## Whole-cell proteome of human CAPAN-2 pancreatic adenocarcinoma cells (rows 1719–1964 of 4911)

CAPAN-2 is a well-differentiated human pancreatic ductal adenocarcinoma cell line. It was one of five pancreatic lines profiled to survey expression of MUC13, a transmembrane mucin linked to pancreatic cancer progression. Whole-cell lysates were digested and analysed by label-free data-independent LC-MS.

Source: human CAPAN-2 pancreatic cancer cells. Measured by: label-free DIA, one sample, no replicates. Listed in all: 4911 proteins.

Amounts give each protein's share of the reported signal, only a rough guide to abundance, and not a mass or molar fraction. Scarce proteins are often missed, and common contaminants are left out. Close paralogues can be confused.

Astrocytic phosphoprotein PEA-15 (PEA15): 49 ppm; FAST kinase domain-containing protein 4 (TBRG4): 49 ppm; Prenylcysteine oxidase 1 (PCYOX1): 49 ppm; 3-ketoacyl-CoA thiolase, peroxisomal (ACAA1): 49 ppm; 26S proteasome non-ATPase regulatory subunit 10 (PSMD10): 49 ppm; UDP-N-acetylhexosamine pyrophosphorylase-like protein 1 (UAP1L1): 49 ppm; ATP synthase F(0) complex subunit e, mitochondrial (ATP5ME): 49 ppm; C-terminal-binding protein 1 (CTBP1): 48 ppm; MOB kinase activator 1B (MOB1B): 48 ppm; Afadin (AFDN): 48 ppm; CAP-Gly domain-containing linker protein 1 (CLIP1): 48 ppm; Large ribosomal subunit protein uL1m (MRPL1): 48 ppm; Metastasis-associated protein MTA2 (MTA2): 48 ppm; Spermidine synthase (SRM): 48 ppm; dCTP pyrophosphatase 1 (DCTPP1): 48 ppm; Ribonucleoside-diphosphate reductase large subunit (RRM1): 48 ppm; Cleavage and polyadenylation specificity factor subunit 3 (CPSF3): 48 ppm; LEM domain-containing protein 2 (LEMD2): 48 ppm; NADH dehydrogenase [ubiquinone] 1 beta subcomplex subunit 10 (NDUFB10): 48 ppm; Antigen peptide transporter 1 (TAP1): 48 ppm; NudC domain-containing protein 1 (NUDCD1): 48 ppm; Metaxin-2 (MTX2): 48 ppm; Septin-10 (SEPTIN10): 47 ppm.
Translation machinery-associated protein 7 (TMA7): 47 ppm; Mothers against decapentaplegic homolog 3 (SMAD3): 47 ppm; Dolichyl-phosphate beta-glucosyltransferase (ALG5): 47 ppm; Probable E3 ubiquitin-protein ligase HERC4 (HERC4): 47 ppm; Serine/threonine-protein phosphatase PGAM5, mitochondrial (PGAM5): 47 ppm; Programmed cell death protein 4 (PDCD4): 47 ppm; Short-chain dehydrogenase/reductase 3 (DHRS3): 47 ppm; Methyl-CpG-binding protein 2 (MECP2): 47 ppm; PDZ domain-containing protein GIPC1 (GIPC1): 47 ppm; Cyclin-G-associated kinase (GAK): 47 ppm; Mitochondrial import inner membrane translocase subunit Tim13 (TIMM13): 47 ppm; Phosphoribosylformylglycinamidine synthase (PFAS): 47 ppm; Septin-8 (SEPTIN8): 47 ppm; Interferon-induced transmembrane protein 3 (IFITM3): 47 ppm; YLP motif-containing protein 1 (YLPM1): 47 ppm; Nucleoporin SEH1 (SEH1L): 47 ppm; ATP-dependent RNA helicase DDX39A (DDX39A): 47 ppm; Peroxisomal membrane protein PEX14 (PEX14): 47 ppm; Long-chain-fatty-acid--CoA ligase 4 (ACSL4): 46 ppm; La-related protein 7 (LARP7): 46 ppm; CCHC-type zinc finger nucleic acid binding protein (CNBP): 46 ppm; Apoptosis regulator BAX (BAX): 46 ppm; Serine palmitoyltransferase 2 (SPTLC2): 46 ppm.
Gamma-soluble NSF attachment protein (NAPG): 46 ppm; Sorting nexin-3 (SNX3): 46 ppm; Mitochondrial dicarboxylate carrier (SLC25A10): 46 ppm; Tyrosine-protein phosphatase non-receptor type 11 (PTPN11): 46 ppm; Heme-binding protein 2 (HEBP2): 46 ppm; Protein disulfide-isomerase A5 (PDIA5): 46 ppm; Mitochondrial fission 1 protein (FIS1): 46 ppm; Proteolipid protein 2 (PLP2): 46 ppm; Solute carrier family 12 member 2 (SLC12A2): 46 ppm; ADP-dependent glucokinase (ADPGK): 46 ppm; Cytochrome P450 4F3 (CYP4F3): 46 ppm; Rho guanine nucleotide exchange factor 15 (ARHGEF15): 46 ppm; Transcription elongation factor SPT6 (SUPT6H): 45 ppm; [Pyruvate dehydrogenase [acetyl-transferring]]-phosphatase 1, mitochondrial (PDP1): 45 ppm; Zinc finger protein ZPR1 (ZPR1): 45 ppm; Pleiotropic regulator 1 (PLRG1): 45 ppm; U4/U6 small nuclear ribonucleoprotein Prp4 (PRPF4): 45 ppm; Glucosamine 6-phosphate N-acetyltransferase (GNPNAT1): 45 ppm; Guanine nucleotide-binding protein G(I)/G(S)/G(T) subunit beta-2 (GNB2): 45 ppm; Nuclear pore complex protein Nup50 (NUP50): 45 ppm; Coronin-1C (CORO1C): 45 ppm; PITH domain-containing protein 1 (PITHD1): 45 ppm; Calcium/calmodulin-dependent protein kinase type II subunit delta (CAMK2D): 45 ppm.
Pleckstrin homology domain-containing family A member 7 (PLEKHA7): 45 ppm; Alpha-mannosidase 2 (MAN2A1): 45 ppm; Superoxide dismutase [Mn], mitochondrial (SOD2): 45 ppm; Beta-1,4-galactosyltransferase 1 (B4GALT1): 45 ppm; Hepatocyte growth factor-regulated tyrosine kinase substrate (HGS): 44 ppm; Tensin-3 (TNS3): 44 ppm; Occludin (OCLN): 44 ppm; Cysteine and glycine-rich protein 1 (CSRP1): 44 ppm; NADP-dependent malic enzyme, mitochondrial (ME3): 44 ppm; Mitochondrial import receptor subunit TOM22 homolog (TOMM22): 44 ppm; ADP-ribosylation factor 5 (ARF5): 44 ppm; Translocon-associated protein subunit alpha (SSR1): 44 ppm; Rab11 family-interacting protein 1 (RAB11FIP1): 44 ppm; Mitochondrial import inner membrane translocase subunit TIM50 (TIMM50): 44 ppm; Pumilio homolog 1 (PUM1): 44 ppm; SRA stem-loop-interacting RNA-binding protein, mitochondrial (SLIRP): 44 ppm; Tubulin beta-6 chain (TUBB6): 44 ppm; Ribosomal protein uL30-like (RPL7L1): 44 ppm; Cation-independent mannose-6-phosphate receptor (IGF2R): 44 ppm; AP-1 complex subunit sigma-1A (AP1S1): 44 ppm; Syntaxin-binding protein 3 (STXBP3): 44 ppm; Shootin-1 (SHTN1): 44 ppm; SEC23-interacting protein (SEC23IP): 44 ppm.
Kinesin-like protein KIF2A (KIF2A): 44 ppm; Small ribosomal subunit protein uS7m (MRPS7): 44 ppm; ATP-dependent RNA helicase DHX30 (DHX30): 44 ppm; BAR/IMD domain-containing adapter protein 2 (BAIAP2): 44 ppm; Translational activator of cytochrome c oxidase 1 (TACO1): 44 ppm; Ubiquitin-conjugating enzyme E2 Z (UBE2Z): 43 ppm; Protein phosphatase 3 catalytic subunit alpha (PPP3CA): 43 ppm; Caspase-8 (CASP8): 43 ppm; Striatin-3 (STRN3): 43 ppm; Cleavage stimulation factor subunit 1 (CSTF1): 43 ppm; Probable rRNA-processing protein EBP2 (EBNA1BP2): 43 ppm; Hydroxymethylglutaryl-CoA synthase, cytoplasmic (HMGCS1): 43 ppm; Phosphomannomutase 2 (PMM2): 43 ppm; Exocyst complex component 1 (EXOC1): 43 ppm; DBIRD complex subunit ZNF326 (ZNF326): 43 ppm; Fermitin family homolog 1 (FERMT1): 43 ppm; Protocadherin-16 (DCHS1): 43 ppm; Heterogeneous nuclear ribonucleoprotein L-like (HNRNPLL): 43 ppm; Serine/threonine-protein phosphatase PP1-beta catalytic subunit (PPP1CB): 43 ppm; Haloacid dehalogenase-like hydrolase domain-containing protein 3 (HDHD3): 43 ppm; NHS-like protein 3 (NHSL3): 43 ppm; Peptidylprolyl isomerase domain and WD repeat-containing protein 1 (PPWD1): 43 ppm; Protein lin-7 homolog C (LIN7C): 43 ppm.
Small ribosomal subunit protein mS39 (PTCD3): 43 ppm; Serpin B8 (SERPINB8): 43 ppm; Protein sel-1 homolog 1 (SEL1L): 43 ppm; Pyrroline-5-carboxylate reductase 3 (PYCR3): 43 ppm; Transmembrane protein 87A (TMEM87A): 42 ppm; Brefeldin A-inhibited guanine nucleotide-exchange protein 2 (ARFGEF2): 42 ppm; Kunitz-type protease inhibitor 2 (SPINT2): 42 ppm; Glutaminase kidney isoform, mitochondrial (GLS): 42 ppm; Zinc finger CCCH domain-containing protein 15 (ZC3H15): 42 ppm; Translation initiation factor eIF2B subunit alpha (EIF2B1): 42 ppm; Methylsterol monooxygenase 1 (MSMO1): 42 ppm; Ubiquitin-conjugating enzyme E2 D3 (UBE2D3): 42 ppm; Enolase-phosphatase E1 (ENOPH1): 42 ppm; Na(+)/H(+) exchange regulatory cofactor NHE-RF1 (NHERF1): 42 ppm; Dolichyl-diphosphooligosaccharide--protein glycosyltransferase subunit MAGT1 (MAGT1): 42 ppm; Deoxycytidylate deaminase (DCTD): 42 ppm; Nucleoside diphosphate kinase 3 (NME3): 42 ppm; Peptidyl-prolyl cis-trans isomerase H (PPIH): 42 ppm; Exportin-T (XPOT): 42 ppm; SPRY domain-containing protein 4 (SPRYD4): 42 ppm; Protein FAM50A (FAM50A): 42 ppm; WD repeat-containing protein 82 (WDR82): 42 ppm; DNA-directed RNA polymerases I, II, and III subunit RPABC3 (POLR2H): 42 ppm.
ATP synthase F(0) complex subunit k, mitochondrial (ATP5MK): 42 ppm; Mitochondrial fission factor (MFF): 42 ppm; CXXC motif containing zinc binding protein (CZIB): 42 ppm; Kunitz-type protease inhibitor 1 (SPINT1): 42 ppm; Serine beta-lactamase-like protein LACTB, mitochondrial (LACTB): 42 ppm; Peptidyl-prolyl cis-trans isomerase NIMA-interacting 4 (PIN4): 42 ppm; RNA polymerase II-associated protein 3 (RPAP3): 42 ppm; Acylphosphatase-1 (ACYP1): 41 ppm; Small ribosomal subunit protein mS29 (DAP3): 41 ppm; GTP cyclohydrolase 1 feedback regulatory protein (GCHFR): 41 ppm; Protein ELYS (AHCTF1): 41 ppm; Ras-related protein Rab-5B (RAB5B): 41 ppm; V-type proton ATPase subunit d 1 (ATP6V0D1): 41 ppm; F-box-like/WD repeat-containing protein TBL1XR1 (TBL1XR1): 41 ppm; Protein jagunal homolog 1 (JAGN1): 41 ppm; Reticulocalbin-2 (RCN2): 41 ppm; Craniofacial development protein 1 (CFDP1): 41 ppm; Ribonucleoside-diphosphate reductase subunit M2 (RRM2): 41 ppm; ATP synthase peripheral stalk subunit F6, mitochondrial (ATP5PF): 41 ppm; Eukaryotic translation initiation factor 3 subunit K (EIF3K): 41 ppm; Epidermal growth factor receptor substrate 15-like 1 (EPS15L1): 41 ppm; Serine/arginine-rich splicing factor 11 (SRSF11): 41 ppm; Deoxycytidine kinase (DCK): 41 ppm.
Tubulin alpha-8 chain (TUBA8): 41 ppm; Bifunctional 3'-phosphoadenosine 5'-phosphosulfate synthase 1 (PAPSS1): 41 ppm; Protein POF1B (POF1B): 41 ppm; Alpha-parvin (PARVA): 41 ppm; Cullin-5 (CUL5): 41 ppm; Cytochrome c oxidase subunit 7A2, mitochondrial (COX7A2): 41 ppm; Protein numb homolog (NUMB): 40 ppm; Aldehyde dehydrogenase, mitochondrial (ALDH2): 40 ppm; Ragulator complex protein LAMTOR2 (LAMTOR2): 40 ppm; Proteasomal ubiquitin receptor ADRM1 (ADRM1): 40 ppm; Amidophosphoribosyltransferase (PPAT): 40 ppm; Nucleotide triphosphate diphosphatase NUDT15 (NUDT15): 40 ppm; Mitochondrial carnitine/acylcarnitine carrier protein (SLC25A20): 40 ppm; Translocation protein SEC62 (SEC62): 40 ppm; Exocyst complex component 3 (EXOC3): 40 ppm; Charged multivesicular body protein 2a (CHMP2A): 40 ppm; Cullin-4A (CUL4A): 40 ppm; Complex I assembly factor ACAD9, mitochondrial (ACAD9): 40 ppm; ADP-ribosylation factor GTPase-activating protein 1 (ARFGAP1): 40 ppm; N-acetyl-D-glucosamine kinase (NAGK): 40 ppm; NEDD8-activating enzyme E1 catalytic subunit (UBA3): 40 ppm; Actin-binding LIM protein 1 (ABLIM1): 40 ppm; Protein phosphatase methylesterase 1 (PPME1): 40 ppm.
Sequestosome-1 (SQSTM1): 40 ppm; ELMO domain-containing protein 2 (ELMOD2): 40 ppm; DNA-directed RNA polymerase II subunit RPB1 (POLR2A): 40 ppm; Insulin-degrading enzyme (IDE): 40 ppm; Protein FAM162A (FAM162A): 40 ppm; Cytochrome b-c1 complex subunit 8 (UQCRQ): 40 ppm; 1,4-alpha-glucan-branching enzyme (GBE1): 40 ppm; Pterin-4-alpha-carbinolamine dehydratase 2 (PCBD2): 40 ppm; Anoctamin-1 (ANO1): 39 ppm; Coiled-coil domain-containing protein 124 (CCDC124): 39 ppm; Ras-related protein Rap-2b (RAP2B): 39 ppm; Stomatin-like protein 2, mitochondrial (STOML2): 39 ppm; Tumor suppressor ARF (CDKN2A): 39 ppm; Nuclear pore complex protein Nup160 (NUP160): 39 ppm; Pescadillo homolog (PES1): 39 ppm; Cytosolic acyl coenzyme A thioester hydrolase (ACOT7): 39 ppm; Serine/arginine repetitive matrix protein 1 (SRRM1): 39 ppm; Lanosterol 14-alpha demethylase (CYP51A1): 39 ppm; Small acidic protein (SMAP): 39 ppm; Thioredoxin-like protein 1 (TXNL1): 39 ppm; Cytokine-like nuclear factor N-PAC (GLYR1): 39 ppm; Rab3 GTPase-activating protein non-catalytic subunit (RAB3GAP2): 39 ppm; Ras-related protein R-Ras (RRAS): 39 ppm.
Porphobilinogen deaminase (HMBS): 39 ppm; Charged multivesicular body protein 4a (CHMP4A): 39 ppm; Nuclear protein localization protein 4 homolog (NPLOC4): 39 ppm; Geranylgeranyl pyrophosphate synthase (GGPS1): 39 ppm; Zyxin (ZYX): 39 ppm; Transformer-2 protein homolog alpha (TRA2A): 39 ppm; Pirin (PIR): 39 ppm; Peptidyl-prolyl cis-trans isomerase-like 1 (PPIL1): 39 ppm; Protein farnesyltransferase/geranylgeranyltransferase type-1 subunit alpha (FNTA): 39 ppm; ER membrane protein complex subunit 2 (EMC2): 38 ppm; Copper transport protein ATOX1 (ATOX1): 38 ppm; Dolichol-phosphate mannosyltransferase subunit 1 (DPM1): 38 ppm; V-type proton ATPase 116 kDa subunit a 3 (TCIRG1): 38 ppm; Choline transporter-like protein 1 (SLC44A1): 38 ppm; Serine/threonine-protein phosphatase 6 catalytic subunit (PPP6C): 38 ppm; NADH dehydrogenase [ubiquinone] 1 alpha subcomplex subunit 13 (NDUFA13): 38 ppm; ATP synthase F(1) complex subunit epsilon, mitochondrial (ATP5F1E): 38 ppm; BUB3-interacting and GLEBS motif-containing protein ZNF207 (ZNF207): 38 ppm; Peptidyl-prolyl cis-trans isomerase E (PPIE): 38 ppm; Bifunctional coenzyme A synthase (COASY): 38 ppm; Core-binding factor subunit beta (CBFB): 38 ppm; Pre-mRNA-processing factor 40 homolog A (PRPF40A): 38 ppm; Targeting protein for Xklp2 (TPX2): 38 ppm.
Choline-phosphate cytidylyltransferase A (PCYT1A): 38 ppm; Translocon-associated protein subunit gamma (SSR3): 38 ppm; Retinol dehydrogenase 10 (RDH10): 38 ppm; Mitochondrial import inner membrane translocase subunit TIM14 (DNAJC19): 38 ppm; Zinc finger CCCH domain-containing protein 14 (ZC3H14): 38 ppm; Dihydropteridine reductase (QDPR): 38 ppm; Peptidyl-tRNA hydrolase 2, mitochondrial (PTRH2): 38 ppm; V-type proton ATPase subunit C 1 (ATP6V1C1): 38 ppm; Prolyl 4-hydroxylase subunit alpha-1 (P4HA1): 38 ppm; Cystathionine gamma-lyase (CTH): 38 ppm; SLC35A4 upstream open reading frame protein (SLC35A4): 37 ppm; Serine/threonine-protein kinase VRK1 (VRK1): 37 ppm; N-alpha-acetyltransferase 50 (NAA50): 37 ppm; Junctional adhesion molecule C (JAM3): 37 ppm; Protein O-GlcNAcase (OGA): 37 ppm; Armadillo repeat-containing protein 10 (ARMC10): 37 ppm.